**Large subunit GTPase 1 homolog (Lsg1) in Mus musculus**

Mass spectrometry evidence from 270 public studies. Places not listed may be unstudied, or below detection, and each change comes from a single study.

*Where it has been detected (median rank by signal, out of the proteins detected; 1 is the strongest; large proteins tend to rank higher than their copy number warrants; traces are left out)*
MH22a cells; rank 840 of 6300 (1 study)
activated CD4+ T cells; rank 830 of 4600 (2 studies)
Th17 cells; rank 1200 of 6000 (1 study)
primary neurons; rank 1600 of 9200 (1 study)
pluripotent stem cells; rank 1400 of 7000 (1 study)
LLC cells; rank 1300 of 5500 (1 study)
Neuro-2a cells; rank 1500 of 6900 (3 studies, 1400 to 2000)
B16-F10 cells; rank 1600 of 7400 (1 study)
BMA3.1A7 cells; rank 1400 of 5500 (1 study)
NSC-34 cells; rank 1500 of 6300 (1 study)
fetal liver HSPCs; rank 1200 of 3800 (1 study)
immortalized macrophages; rank 1400 of 4900 (1 study)
N9 microglia; rank 1600 of 6300 (1 study)
Pfa1 embryonic fibroblasts; rank 860 of 1900 (1 study)
E0771 cells; rank 1600 of 6000 (1 study)
MIN6 cells; rank 1800 of 8300 (1 study)
embryonic stem cells; rank 1500 of 5000 (24 studies, middle half 1300 to 1900)
spermatogonia; rank 1600 of 5900 (2 studies, 1100 to 2100)
Ba/F3 cells; rank 1600 of 5300 (2 studies, 1400 to 1700)
ML-1 cells; rank 1800 of 7000 (1 study)
kidney medullary cells; rank 1500 of 4200 (1 study)
NIH-3T3 cells; rank 1700 of 5700 (5 studies, 1200 to 2500)
Paneth cells (Mus musculus with Salmonella enterica); rank 1600 of 4600 (1 study)
blood progenitor cells; rank 2100 of 8300 (1 study)
Paneth cells; rank 1600 of 4600 (1 study)
IMG microglial cells; rank 2200 of 7700 (2 studies, 1800 to 2500)
Hepa 1-6 cells; rank 2200 of 7800 (1 study)
activated B cells; rank 2200 of 7800 (2 studies, 1800 to 2700)
hepatoma cells; rank 2400 of 8600 (1 study)
somites; rank 2300 of 7500 (1 study)
cortical astrocytes; rank 2200 of 6500 (1 study)
gastruloids; rank 1900 of 5000 (1 study)
MEF cells; rank 1900 of 5100 (1 study)
testis; rank 2300 of 7200 (5 studies, 210 to 4600)
neuroblastoma tumor; rank 2500 of 8200 (2 studies, 2300 to 2800)
posterior presomitic mesoderm; rank 2400 of 7400 (1 study)
J774A.1 cells; rank 2100 of 5900 (1 study)
immortalized bone marrow-derived macrophages; rank 1900 of 4800 (4 studies, 1800 to 2000)
marginal zone B cells; rank 1900 of 4900 (1 study)
splenic marginal zone B cells; rank 1900 of 4900 (1 study)
KP-1 cells; rank 1700 of 3600 (1 study)
BV-2 cells; rank 2200 of 6200 (3 studies, 1900 to 3100)
head; rank 2100 of 5800 (1 study)
mIMCD-3 cells; rank 2000 of 5100 (2 studies, 1500 to 2500)
anterior presomitic mesoderm; rank 2500 of 7500 (1 study)
lymph node T cells; rank 2400 of 7000 (1 study)
hepatocytes; rank 2500 of 7100 (2 studies, 1600 to 3300)
primary myoblasts; rank 2300 of 6000 (1 study)
CD8+ T cells; rank 2500 of 6900 (10 studies, middle half 1900 to 3100)
colon epithelium (Mus musculus with Citrobacter rodentium); rank 2400 of 6300 (1 study)
peritoneal mast cells; rank 2100 of 4700 (1 study)
thymus; rank 2700 of 8000 (1 study)
granulosa cells; rank 1800 of 3200 (1 study)
tenocytes; rank 2500 of 6200 (1 study)
fibroblasts; rank 2500 of 6400 (2 studies, 2300 to 2700)
MutuDC cells; rank 2500 of 6400 (1 study)
GT1-7 cells; rank 2000 of 4200 (1 study)
C2C12 cells; rank 2500 of 6100 (2 studies, 1900 to 3000)
spermatocytes; rank 2600 of 7000 (1 study)
T cells; rank 2600 of 6800 (2 studies, 2500 to 2700)
B cells; rank 2600 of 6800 (2 studies, 1200 to 4000)
colon epithelial cells; rank 2600 of 6800 (3 studies, 2300 to 4700)
embryonic fibroblasts; rank 2600 of 6400 (17 studies, middle half 2200 to 3000)
CGR8 cells; rank 2500 of 6000 (1 study)
Y1 cells; rank 1900 of 3400 (1 study)
podocytes; rank 2800 of 7400 (1 study)
naive CD8+ T cells; rank 2200 of 4300 (1 study)
round spermatids; rank 2800 of 7000 (1 study)
LM3 cells; rank 2500 of 5800 (1 study)
embryo; rank 2500 of 5400 (2 studies, 1900 to 3100)
cancer-associated fibroblasts; rank 2500 of 5500 (1 study)
cytotoxic T cells; rank 2700 of 6600 (5 studies, 2400 to 3100)
muscle satellite cells; rank 1700 of 2700 (1 study)
AML12 cells; rank 2600 of 5600 (2 studies, 2100 to 3000)
neocortex; rank 2500 of 5100 (1 study)
neural stem cells; rank 2700 of 6000 (2 studies, 2000 to 3400)
induced regulatory T cells; rank 2100 of 3800 (1 study)
pre-B cells; rank 1900 of 3100 (1 study)
Hoxb8 progenitor cells; rank 2400 of 4800 (1 study)
RAW264.7 cells; rank 2600 of 5300 (3 studies, 2400 to 2600)
T-cell blasts; rank 2300 of 4100 (1 study)
naive CD4+ T cells; rank 2300 of 4200 (2 studies, 1700 to 2900)
preCFU-E bone marrow progenitors; rank 2400 of 4400 (1 study)
KPK cells; rank 2100 of 3700 (1 study)
blastocyst; rank 2600 of 5200 (2 studies, 2100 to 3000)
hematopoietic progenitor cells; rank 2900 of 6600 (1 study)
bone marrow inflammatory monocytes; rank 3000 of 6700 (1 study)
bone marrow-derived macrophages; rank 3100 of 7100 (4 studies, 2100 to 3800)
pancreas; rank 3200 of 7400 (2 studies, 2700 to 3700)
small cell lung cancer cells; rank 2800 of 5700 (1 study)
CLU177 cells; rank 2400 of 4100 (1 study)
muscle stem cells; rank 3100 of 6900 (1 study)
CD4+ T cells; rank 3200 of 7100 (6 studies, 2200 to 4600)
pancreatic epithelial cells; rank 2800 of 5400 (1 study)
AML cells; rank 2900 of 5600 (1 study)
lung adenocarcinoma cells; rank 2900 of 5500 (1 study)
liver; rank 3100 of 6300 (30 studies, middle half 2700 to 4000)
bone marrow; rank 3500 of 7600 (2 studies, 2800 to 4100)
spleen B cells; rank 3100 of 5900 (2 studies, 2600 to 3500)
spinal cord macrophages; rank 3700 of 8400 (1 study)
Pfa1 cells; rank 2600 of 4100 (1 study)
Hoxb8-derived macrophages; rank 2900 of 5100 (2 studies, 2300 to 3500)
gastric epithelial cells; rank 2700 of 4400 (1 study)
B16 cells; rank 3100 of 5600 (1 study)
spleen; rank 3600 of 7800 (8 studies, middle half 3500 to 4100)
peritoneal exudate cells; rank 2900 of 4700 (1 study)
Th2 cells; rank 3500 of 7200 (2 studies, 3200 to 3800)
intestinal crypts; rank 2700 of 4100 (1 study)
small intestine epithelium; rank 2900 of 4900 (1 study)
striatum; rank 4000 of 8800 (1 study)
sublingual gland; rank 2700 of 3900 (1 study)
pancreatic cancer cells; rank 3600 of 7100 (1 study)
kidney tubules; rank 3500 of 6600 (1 study)
iKras PDAC cells; rank 3100 of 5100 (1 study)
intestinal epithelial cells; rank 3800 of 7300 (1 study)
visceral adipose tissue; rank 4200 of 8700 (1 study)
brown adipose tissue; rank 4000 of 7900 (1 study)
late 2-cell embryo; rank 3300 of 5200 (2 studies, 3200 to 3300)
γδT17 cells; rank 3500 of 6100 (1 study)
intestinal organoids; rank 3300 of 5300 (2 studies, 3100 to 3600)
small intestine; rank 3800 of 6900 (1 study)
lung fibroblasts; rank 3900 of 7100 (1 study)
subcutaneous adipose tissue; rank 4400 of 8700 (1 study)
pancreatic islets; rank 4300 of 8400 (3 studies, 3600 to 4600)
heart left ventricle; rank 3500 of 5100 (1 study)
glomeruli; rank 4800 of 9700 (1 study)
ovary; rank 4400 of 7900 (1 study)
colon; rank 4700 of 8800 (3 studies, 4300 to 5300)
spinal cord stem cell cultures; rank 4400 of 7700 (1 study)
mast cells; rank 4100 of 6600 (1 study)
microglia; rank 4300 of 7200 (4 studies, 1400 to 6500)
mini-oocytes; rank 4000 of 6000 (1 study)
cardiac outflow tract; rank 4000 of 6200 (1 study)
cultured microglia; rank 4300 of 7000 (1 study)
kidney; rank 4200 of 6800 (5 studies, 2400 to 5600)
ileum; rank 4100 of 6100 (1 study)
peritoneal macrophages; rank 4400 of 6800 (1 study)
brain; rank 5200 of 9400 (3 studies, 3300 to 6500)
stomach; rank 4900 of 7700 (3 studies, 4400 to 5500)
glomerulus; rank 4800 of 7400 (2 studies, 4300 to 5300)
embryo head; rank 4800 of 7400 (1 study)
lung; rank 5300 of 8800 (4 studies, 3800 to 5800)
retina; rank 5000 of 7300 (1 study)
cortical neurons; rank 5500 of 8600 (1 study)
kidney glomerulus; rank 5800 of 8800 (1 study)

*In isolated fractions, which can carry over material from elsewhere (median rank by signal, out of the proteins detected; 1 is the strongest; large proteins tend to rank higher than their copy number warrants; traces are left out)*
testis, 80S ribosomes; rank 240 of 1400 (1 study)
embryonic stem cells, ribosome-associated proteins; rank 190 of 730 (1 study)
pluripotent stem cells, chromatin; rank 680 of 5600 (1 study)
neocortex, 80S ribosomes; rank 460 of 2200 (1 study)
mesothelial cells, membranes; rank 870 of 6000 (1 study)
bone marrow, membranes; rank 1800 of 8500 (1 study)
stem cells, chromatin; rank 1300 of 4300 (1 study)
embryonic stem cells, nucleus; rank 1600 of 6700 (1 study)
small intestinal epithelial cells, membranes; rank 1600 of 6400 (1 study)
C2C12 cells, nucleus; rank 1600 of 5800 (1 study)

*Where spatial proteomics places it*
endoplasmic reticulum and golgi apparatus; E14TG2a cells
endoplasmic reticulum; cortical neurons

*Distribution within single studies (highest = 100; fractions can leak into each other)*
blastocyst 100, morula 63, 8-cell embryo 50, 4-cell embryo 47, down to MII oocytes 29
BV-2 cells 100, cultured microglia 27, microglia 21
liver 100, kidney 74, brain 54
fractions of neural stem cells: nucleus 100, whole 47, cytosol 18

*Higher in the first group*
LPS + IL-4 stimulation vs naive [primary B cells from mouse lymph nodes, activated in culture]: 7.1× (n=3)
LPS and IL-4 (24 h) vs naive [CD19+ B cells sorted from lymph nodes of adult C57BL/6 mice]: 3× (n=3)
anti-CD40 + IL-4 (40 h) vs naive [B cells purified from lymph nodes of adult C57BL/6 mice]: 2.2× (n=3)
anti-IgM (40 h) vs naive [B cells purified from lymph nodes of adult C57BL/6 mice]: 2.2× (n=3)
anti-IgM + anti-CD40 (40 h) vs naive [B cells purified from lymph nodes of adult C57BL/6 mice]: 2.5× (n=3)
anti-IgM + anti-CD40 + IL-4 (40 h) vs naive [B cells purified from lymph nodes of adult C57BL/6 mice]: 2.6× (n=3)
anti-IgM + IL-4 (40 h) vs naive [B cells purified from lymph nodes of adult C57BL/6 mice]: 2.3× (n=3)
CD3/CD28 activation for 24 h vs non-stimulated, empty vector [primary CD4+ T cells from mice transduced with an empty vector]: 1.9× (n=4)
CD3/CD28 activation for 48 h vs non-stimulated, empty vector [primary CD4+ T cells from mice transduced with an empty vector]: 2.2× (n=4)
CD3/CD28 stimulation for 48 h vs not stimulated, Foxk1 knockout [CD8+ T cells from wild-type mice]: 2.4× (n=4)
wild-type C. rodentium-attached cells (6 dpi) vs uninfected [EpCAM+ colonic epithelial cells sorted from distal colon of C57BL/6 mice]: 1.8× (n=3)
CRM12 C. rodentium-attached cells (6 dpi) vs uninfected [EpCAM+ colonic epithelial cells sorted from distal colon of C57BL/6 mice]: 1.7× (n=3)
CYLD-deficient vs wild-type, day 4 of reprogramming [mouse embryonic fibroblasts and early iPSC colonies during reprogramming with Yamanaka factors]: 1.5× (n=3)
48 h of epiblast-like cell induction vs untreated [mouse embryonic stem cells (E14TG2a) differentiated towards epiblast-like cells]: 1.7× (n=4)
72 h of epiblast-like cell induction vs untreated [mouse embryonic stem cells (E14TG2a) differentiated towards epiblast-like cells]: 1.6× (n=4)
epiblast-like stem cells (72 h) vs 2iL ground state [mouse E14Tg2a embryonic stem cells]: 1.5× (n=3)
2iL to serum/LIF for 3 days vs 2iL [mouse E14Tg2a embryonic stem cells]: 1.6× (n=3)
2iL to serum/LIF for 7 days vs 2iL [mouse E14Tg2a embryonic stem cells]: 1.6× (n=3)
RAPIDASH eluate vs sucrose cushion pellet [ribosome-associated proteins enriched by RAPIDASH from mouse E14 embryonic stem cells vs ribosome-containing sucrose cushion pellet from mouse E14 embryonic stem cells]: 1.4× (n=3)
wild-type Citrobacter rodentium infection vs uninfected [intestinal epithelial cells isolated from the colon of mice]: 1.9× (n=2)
ischemia-reperfusion injury vs sham, both on methionine-deprived diet [kidney of male mice]: 1.6× (n=3)
osmotic stress (sucrose 450 mosm/L, 24 h) vs control medium, both mock transfected [mouse embryonic fibroblast (MEF) cells]: 1.9× (n=5)
osmotic stress (sucrose 450 mosm/L, 24 h) vs control medium, both Bpgm knockdown [mouse embryonic fibroblast (MEF) cells]: 1.8× (n=5)
24 h activation with anti-CD3/CD28 vs resting, young mice [naive CD4+ T cells purified from spleens of mice]: 2.5× (n=3)
zygotene vs leptotene spermatocytes [sorted male germ cells from mouse testis]: 1.8× (n=3)

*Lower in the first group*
quizartinib (24 h) vs untreated [mouse Ba/F3 cells expressing FLT3-ITD with the insertion in the juxtamembrane domain]: 1.6× (n=4)
quizartinib (24 h) vs untreated [mouse Ba/F3 cells expressing FLT3-ITD with the insertion in the tyrosine kinase domain]: 1.5× (n=4)
Compound 27 Elovl1 inhibitor (7 days) vs vehicle [membrane fraction of bone marrow cells from INR leukemic mice co-cultured with bone marrow endothelial cells]: 2.7× (n=3)
DSS colitis day 10 vs healthy [decellularized extracellular matrix of colon from mice]: 2.5× (n=5)
differentiated enterocyte-like state (Wnt inhibition with IWP-2) vs crypt-like state (Wnt stimulation with CHIR99021) [mini-gut organoids grown from mouse Lgr5+ intestinal stem cells in Matrigel]: 2.3× (n=3)
differentiated (Wnt inhibition, IWP-2) vs crypt-like (Wnt stimulation, CHIR99021) [mini-gut organoids grown in Matrigel from mouse Lgr5+ intestinal stem cells]: 2.3× (n=3)
4 weeks vs 1 week of age [kidney of C57BL/6J mice]: 1.6× (n=10)
E15.5 vs E14 [neocortex lysate of CD-1 mice]: 2.4× (n=3)
postnatal day 5 vs day 2 [oocytes isolated from mouse ovaries]: 3.7× (n=6)
ERK inhibitor (24 h) vs DMSO [primary myoblasts isolated from mouse gastrocnemius muscle and expanded in culture]: 5.7× (n=3)
IFN-γ activation vs resting [phagosomes isolated from RAW264.7 mouse macrophages]: 1.8× (n=3)

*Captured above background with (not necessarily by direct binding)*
FAM134B1/FAM134B2 complex pull-down vs uninduced control [BiCAP GFP-trap pull-downs of FAM134B1-Venus fragment complexes from C2C12 myotubes]: 2.2× (n=4)
GST-Zfp697 pull-down vs GST alone [GST pull-downs from nuclear extracts of livers of adult male C57BL/6N mice]: quantified only in GST-Zfp697 (n=3)

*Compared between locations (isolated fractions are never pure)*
kidney vs brain [Mus musculus]: 1.4× higher (n=2)
liver vs brain [Mus musculus]: 1.7× higher (n=2)
liver vs brain [Mus musculus]: 1.8× higher (n=2)
nucleus vs whole cell input [mouse neural stem cells]: 1.9× higher (n=4)
nucleus vs cytosol [mouse neural stem cells]: 3.5× higher (n=4)
preCFU-E vs preMegE, both wild type [Mus musculus]: 1.7× higher (n=3)
TIS vs parental cell lysate [Mus musculus T-cell blasts]: 12× lower (n=3)
exosomes vs parental cell lysate [Mus musculus T-cell blasts]: 14× lower (n=3)

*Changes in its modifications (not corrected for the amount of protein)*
S258 phosphorylation (Q3UM18): ruxolitinib and EPO vs EPO alone, wild-type JAK2 [mouse Ba/F3 pro-B cells expressing JAK2]: 1.5× lower (n=4)
S258 phosphorylation (Q3UM18): HBSS starvation (1 h) vs fed DMEM, in ULK1-re-expressing cells [ULK1/ULK2 double knockout mouse embryonic fibroblasts]: 2× higher (n=5)
S271 phosphorylation (Q3UM18): JAK2 V617F vs wild-type JAK2, both untreated [mouse Ba/F3 pro-B cells expressing JAK2]: quantified only in WT untreated (n=4)
S554 phosphorylation (Q3UM18): HBSS starvation (1 h) vs fed DMEM, in ULK1-re-expressing cells [ULK1/ULK2 double knockout mouse embryonic fibroblasts]: 3.7× higher (n=5)
S554 phosphorylation (Q3UM18): human ULK1 re-expression vs vector control, both starved in HBSS [ULK1/ULK2 double knockout mouse embryonic fibroblasts]: 5.6× higher (n=5)
S93 phosphorylation (Q3UM18): HBSS starvation (1 h) vs fed DMEM, in ULK1-re-expressing cells [ULK1/ULK2 double knockout mouse embryonic fibroblasts]: 4.1× higher (n=5)
S93 phosphorylation (Q3UM18): human ULK1 re-expression vs vector control, both starved in HBSS [ULK1/ULK2 double knockout mouse embryonic fibroblasts]: 7.7× higher (n=5)
T403 phosphorylation (Q3UM18): 72 h of epiblast-like cell induction vs untreated [mouse embryonic stem cells (E14TG2a) differentiated towards epiblast-like cells]: 8.2× higher (n=4)